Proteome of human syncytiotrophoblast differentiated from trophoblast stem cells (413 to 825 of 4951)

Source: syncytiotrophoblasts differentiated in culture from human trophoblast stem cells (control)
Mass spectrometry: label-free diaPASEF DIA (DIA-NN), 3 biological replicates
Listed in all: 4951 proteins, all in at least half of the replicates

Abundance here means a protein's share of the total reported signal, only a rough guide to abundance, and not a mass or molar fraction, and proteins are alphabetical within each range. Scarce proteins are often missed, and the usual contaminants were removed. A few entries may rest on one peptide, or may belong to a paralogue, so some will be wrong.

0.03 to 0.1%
AARS1
ACAT2
ACP1
ACSL3
ACTR2
AIMP2
AK2
ANP32A
ANP32B
ANXA6
AP2B1/AP1B1
AP2M1
APRT
ARCN1
ARF6
ARL1
ARL8A/ARL8B
ARL8B
ARPC3
ARPC4
ARPC5
ATP1B1
ATP2A1/ATP2A2
ATP2A2
ATP2B1/ATP2B4/ATP2B2/…
ATP5F1D
ATP5F1E/ATP5F1EP2
ATP5MG
ATP5PB
ATP5PD
ATP6V1B1/ATP6V1B2
ATP6V1E1
BASP1
BAX
BOLA2
BZW2
CAND1
CAPZA2/CAPZA1
CARS1
CBR1
CD151
CD47
CD59
CDH5
CHMP1B
CLPB
CLTCL1/CLTC
COPB1
COPZ1
CORO1B
COX5B
COX6C
COX7A2
CRIP1
CSTB
CTNNB1
CTPS1
CTTN
CYB5R3
CYC1
CYCS
DARS1
DDX1
DDX3X/DDX3Y/DDX4
DHX15
DHX9
DLST
DNAJA2
DNM1L
DYNC1H1
EBP
EIF3C/EIF3CL
EIF3D
EIF3H
EIF3I
EIF3J
EIF3K
EIF3L
EIF4B
EIF4G3/EIF4G1
EIF4H
EIF6
EPS8L2
ETF1
EWSR1
FABP5
FDPS
FH
FKBP2
FKBP3
FLNC
FOLR1
FUBP1
GART
GDI2
GFPT1
GLO1
GM2A
GNB1/GNB2/GNB4
GNG12
GOT1
GRPEL1
GSTO1
H1-0
HADHA
HADHB
HAS1
HDAC1/HDAC2
HDGF
HDLBP
HEXB
HK1
HM13
HNRNPC
HNRNPDL/HNRNPD
HNRNPF
HNRNPH3/HNRNPH1/HNRNPH2
HSD17B1
HSD17B10
HSD17B4
IDH3A
IPO7
ISYNA1
KHSRP
LAMP2
LIMA1
LYPLA1
MAOA
MMP14
MOGS
MYH10/MYH11
MYOF
NACA
NAGK
NARS1
NASP
NCLN
NHERF1
NIBAN2
NIN/RRBP1
NNMT
NONO
NPEPPS
NQO1
NRAS/HRAS/KRAS
NSF
NUDC
NUP93
NUTF2
ORMDL2/ORMDL3/ORMDL1
PACSIN2
PAICS
PCBP2
PCMT1
PDXDC1
PFKM/PFKL/PFKP
PGD
PGM2
PHGDH
PLEC
PLS3
PODXL
POLD1
PPA1
PPA2
PPM1B
PPP1CB
PPP1CC/PPP1CA/PPP1CB
PRDX3
PRDX4
PRKDC
PSG1/PSG9/PSG6/…
PSMA3
PSMA5
PSMB2
PSMB4
PSMC2
PSMC3
PSMC4
PSMC5
PSMD1
PSMD11
PSMD13
PSMD14
PSMD3
PSMD8
PTBP1
PTGES
PTMA
QARS1
RAB35
RAB3D/RAP1B/RAP1A/…
RAC1
RAD23A/RAD23B
RALA/RALB
RANBP1
RANGAP1
RBBP7
RNH1
RPL23
RPL32
RPLP2
RPS15
RPS17
RPS23
RTN3
SARS1
SCD
SEC23B
SERBP1
SERPINH1
SET
SH3BGRL3
SHMT2
SLC25A1
SLC25A12/SLC25A13
SLC25A3
SLC30A7
SLC7A8
SNRPB/SNRPN
SNRPD3
SNRPG/SNRPGP15
SNX2
SRM
SSB
SSBP1
STARD10
STRAP
STT3B
SUB1
SUMO3/SUMO2/SUMO4
SYNGR2
TAGLN
TARS1
TIGAR
TM9SF2
TM9SF3
TMED5
TMEM33
TPM1
TREML2
TRIM28
TXN
TXNRD1
U2SURP
UBE2I
UBE2L3/UBE2L5
UCHL1
UQCR10
UQCRC1
UQCRFS1/UQCRFS1P1
USO1
USP14
VAPA
VARS1
VCL
VPS35
XPO1
YBX1
ZMPSTE24

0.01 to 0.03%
ABCE1
ABCF1
ACADVL
ACTR1B/ACTR1A
ACTR3
ADH5
AHSA1
AK3
ALDH18A1
ALDH7A1
AP1B1
AP2A1
API5
ARPC2
ATP5MJ
ATP5MK
ATP6V1A
ATP6V1C1/ATP6V1C2
BCAT1
BUB3
BZW1/BZW2
C1QBP
CACYBP
CALD1
CALM1/CALM2/CALM3
CAPRIN1
CDH1
CLTA
CMAS
CMPK1
CNDP2
COLGALT1
COMT
COPE
CSNK1A1
CTNND1
CYRIB/CYRIA
DDX17
DDX21
DLAT
DYNLL1/DYNLL2
EDF1
EIF2S2
EIF3F
EIF3G
EIF4E
EIF4G2
EIF5B
ENDOU
EPS8L1
ERVW-1
ESD
FABP7
FARSA
FEN1
G3BP1
GFPT2/GFPT1
GLDC
GLUD1/GLUD2
GNB2
GNS
GPX1
GSN
GSTM3/GSTM2/GSTM5
H2BC11/H2BC17/H2BC3/…
HINT1
HK2
HMGA1
HMGB3
HMGCS1
HNRNPH2
HSD17B12
IARS1
IGF2BP3/IGF2BP1/IGF2BP2
ILF2
ITGA5
JPT2
KHDRBS1
KPNA6
LAMB1
LGALS13
LHB/CGB3/CGB7/…
LIMD2/LIMA1
LRRC15
MAGT1
MAN2A1
MAP1LC3B/MAP1LC3A/MAP1LC3B2
MAPRE1
MSN
MTAP
MTHFD1
NOMO3/NOMO1/NOMO2
NUDCD1
OGDH
OLA1
PAFAH1B1
PDCD6IP
PDGFRB/KIT/PDGFRA/…
PDHB
PFDN2
PGAM1
PGM3
PGRMC1
PKP2
PPP2CB/PPP2CA
PRRC1
PSMA2
PSMB5
PSMC6
PSMD2
PSMD7
PTMS
RAB18
RALB
RCC1
RER1
RPL37A/RPL37AP8
RTCB
RTN4
S100A13
SCP2
SLC25A13
SLC43A2
SLC44A2
SMS
SOD1
SPINT1
SRP9
SRPRB
SRSF7
SYNCRIP
TBCA
TECR
TIA1/TIAL1
TMA7/TMA7B
TMCO1
TMEM167A
TMEM97
TMX1
TNPO1
TOP1/TOP1MT
TPD52
TPM2/TPM1
TUBB2A
TUBB6
TXNDC17
TXNDC5
UBE2M
UFC1
USP5
VPS26A
YARS1
YBX3/YBX1/YBX2